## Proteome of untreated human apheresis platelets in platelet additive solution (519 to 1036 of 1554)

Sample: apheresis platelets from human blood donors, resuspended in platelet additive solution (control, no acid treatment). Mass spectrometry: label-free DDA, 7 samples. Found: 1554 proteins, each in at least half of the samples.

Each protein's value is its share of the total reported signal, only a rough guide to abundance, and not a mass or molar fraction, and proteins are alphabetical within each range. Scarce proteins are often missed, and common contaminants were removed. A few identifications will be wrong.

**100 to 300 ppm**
- ANO6
- ANXA7
- ARAP1
- CD2AP
- ESD
- NHLRC2
- PLS3
- RGCC
- SEC22B
- SLC25A6/SLC25A4
- STX7
- SUSD1
- VIM

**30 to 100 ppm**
- AARS1
- ABCC4
- ABHD11
- ABHD14B
- ACADM
- ACADSB
- ACAT2
- ACO1
- ACOX1
- ACTR1B
- ADCY6
- ADD1
- ADD3
- ADH5
- ADSL
- AGFG1
- AGPS
- AHCY
- AHCYL2
- AIFM1
- AKR1A1
- ALDH16A1
- ANGPT1
- ANK1
- ANXA11
- ANXA4
- AP1B1
- AP1G1
- AP1M1
- AP2B1
- APEH
- APMAP
- APOA4
- APPL1
- APPL2
- APRT
- ARCN1
- ARF4
- ARHGEF7
- ARL8B
- ARRB1
- ATL3
- ATP1A1
- ATP5F1D
- ATP5MF
- ATP5PF
- ATP6V1B2
- ATP6V1E1
- ATP6V1G1
- BAG6
- BCAP31
- BID
- BLMH
- BLVRA
- BSG
- C11orf54
- C1orf198
- C4BPA
- CA1
- CA13
- CAB39
- CALCOCO1
- CASP3
- CAST
- CBR1
- CCL5
- CCS
- CDC37
- CDC42BPB
- CDK5
- CDS2
- CERS2
- CFB
- CISD2
- CLEC1B
- CLIP2
- CLTA
- CMIP
- CNPY2
- CNPY3
- COASY
- COMT
- COPB1
- COPB2
- COPG1
- COPS2
- COPS3
- COPS8
- COPZ1
- COX4I1
- COX6A1
- COX6B1
- COX6C
- CPNE1
- CPNE3
- CPT1A
- CRACD
- CRLF3
- CSNK2A1/CSNK2A3
- CTSA
- CTSC
- CTSD
- CTSW
- CUL2
- CUTA
- CYB5R1
- CYC1
- CYCS
- CYRIB
- DAAM1
- DAB2
- DAG1
- DARS1
- DBI
- DDAH2
- DDOST
- DDT/DDTL
- DDX6
- DLD
- DLST
- DNAJB11
- DOCK10
- DPM1
- DPP3
- DSTN
- DYNC1H1
- DYNLL2
- ECH1
- ECHS1
- ECM1
- EEF1D
- EFNB1
- EIF2S1
- EIF2S3/EIF2S3B
- EIF3L
- EIF4B
- EIF4E
- EIF4G1
- EIF4G2
- EIF4H
- ELOB
- EML2
- ENO2
- ENSA
- ERAP1
- ERBIN
- ERGIC1
- ESYT2
- ETF1
- ETFA
- EXOC2
- FCER1G
- FCGR2A
- FDPS
- FGFR1OP2
- FH
- FKBP2
- FKBP3
- FLOT1
- FLOT2
- FN3K
- FSTL1
- FYN
- GATD3
- GBA2
- GBE1
- GET3
- GIT1
- GLB1
- GLO1
- GLOD4
- GLRX3
- GLUD1/GLUD2
- GMFG
- GMPR
- GNB2
- GOLT1B
- GOT1
- GRHPR
- GRIPAP1
- GSPT1
- GSS
- GSTK1
- GTPBP2
- GUCY1A1
- GUCY1B1
- HADH
- HBD
- HCLS1
- HECTD3
- HINT1
- HINT2
- HOOK3
- HPRT1
- HSD17B10
- HSD17B12
- HTT
- HUWE1
- ICAM2
- IGHG4
- IGKV3-20
- IMMT
- IMPA1
- INPP4B
- IPO5
- IPO7
- IRAG1
- ISOC1
- IST1
- ITGA5
- ITGAV
- ITGB5
- ITIH1
- ITIH2
- ITPR1
- JAM3
- KIAA0513
- KLC1
- KNG1
- KRAS/NRAS
- KTN1
- LAMP1
- LAMP2
- LAMTOR1
- LAMTOR3
- LAMTOR5
- LAT
- LGALS1
- LIMA1
- LMAN1
- LMAN2
- LPP
- LRRC47
- LYPLA1
- LZIC
- M6PR
- MAGED2
- MAP2K2
- MAP4
- MAPK1
- MAPK14
- MAPKAPK2
- MFF
- MICAL1
- MINDY1
- MOB1A
- MSRA
- MTDH
- MTMR12
- MTSS1
- MVP
- MYO1C
- NAPA
- NAPG
- NAXE
- NCKAP1
- NCKIPSD
- NDUFA8
- NDUFA9
- NDUFS1
- NDUFS3
- NEDD8
- NIPSNAP3A
- NLRX1
- NPLOC4
- NSF
- NSFL1C
- NT5C3A
- NUCB2
- NUDC
- OGDH
- OPA1
- ORM2
- OSBP
- OSTF1
- OXCT1
- P2RX1
- PA2G4
- PABPC1
- PAFAH1B1
- PAFAH1B2
- PAICS
- PCBP2
- PCSK6
- PCYOX1L
- PDAP1
- PDCD10
- PDCD6
- PDE3A
- PDGFB
- PEA15
- PEAR1
- PFDN2
- PFDN6
- PGRMC2
- PICALM
- PKHD1L1
- PLA2G4A
- PLCB3
- PLCG2
- PLEKHO2
- PMVK
- PPA2
- PPP1CB
- PPP1R12A
- PPP1R7
- PPP1R9B
- PPP2CA/PPP2CB
- PPP3CA
- PRDX2
- PRKCA
- PRKCD
- PRKG1
- PSMA2
- PSMA5
- PSMA6
- PSMB1
- PSMB2
- PSMB8
- PSMC1
- PSMC3
- PSMC4
- PSMC6
- PSMD1
- PSMD11
- PSMD2
- PSMD5
- PSME2
- PTBP1
- PTGES3
- PTP4A2
- PTPA
- PTPN11
- PTPN18
- PTTG1IP
- PURA
- RAB1A
- RAB21
- RAB2A
- RAB32
- RAB5B
- RAB5C
- RAB8B
- RANBP1
- RAP1GAP2
- RAP2B
- RHEB
- RNH1
- ROCK1
- RPLP2
- RTN1
- RTN2
- RTN3
- SCAMP2
- SCAMP3
- SCCPDH
- SCFD1
- SCYL2
- SDHA
- SEC23A
- SEC31A
- SERPINA3
- SERPINB9
- SERPINC1
- SERPINE2
- SERPING1
- SERPINH1
- SFXN3
- SH3GLB1
- SHMT2
- SLA2
- SLAIN2
- SLC25A11
- SLC44A1
- SLC4A1
- SLC9A9
- SLK
- SLMAP
- SMS
- SMTN
- SNAP29
- SNX12
- SNX2
- SNX3
- SPECC1
- SQOR
- SRI
- SSR4
- ST13/ST13P5
- ST3GAL6
- STAT5A
- STK38
- STK4
- STOML2
- STON2
- STRAP
- STRN
- STRN4
- STT3B
- STXBP3
- STXBP5
- SUCLG1
- SYNCRIP
- TANGO2
- TAOK1
- TAOK3
- TAP1
- TAPBP
- TARDBP
- TARS1
- TBC1D10B
- TBCA
- TDRP
- TFG
- TIMP1
- TKFC
- TM9SF2
- TM9SF3
- TMED10
- TMED8
- TMEM30A
- TMEM43
- TMEM63A
- TMX1
- TNPO1
- TOLLIP
- TOM1L2
- TOMM70
- TPD52
- TPST2
- TPT1
- TRIM58
- TSC22D4
- TSG101
- TSN
- TTC1
- TUBB8
- TUBG1/TUBG2
- TXNDC17
- UBE2K
- UBE2V1/UBE2V2
- UBQLN1
- UBR4
- UFC1
- UFM1
- UNC45A
- UQCRB
- UQCRH
- UROD
- USO1
- USP14
- VAMP3
- VAMP7
- VAMP8
- VARS1
- VPS13A
- VPS35
- VTA1
- VTN
- WARS1
- WAS
- WBP2
- XPO1
- ZNF185

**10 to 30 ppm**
- ACSL4
- AKT2
- AP2A1
- ARHGEF2
- ATL1
- AZGP1
- C9
- EGF
- ELMO1
- EPHX2
- GSTM4
- HEBP2
- HLA-C
- IGLV3-21/IGLV3-9
- ITPR2
- LTA4H
- MARS1
- MESD
- MLEC
- MOGS
- NDUFA13
- NENF
- NIT2
- NUCB1
- Immunoglobulin alpha-2 heavy chain (P0DOX2)
- PACS1
- PDHB
- PDK1
- PPP6R3
- PRKAA1
- PROSER2
- PRPS2
- PSMB3
- PSMC2
- PSMC5
- RBPMS2
- S100A6
- TAP2
- VPS4A
- VWA5A
- YES1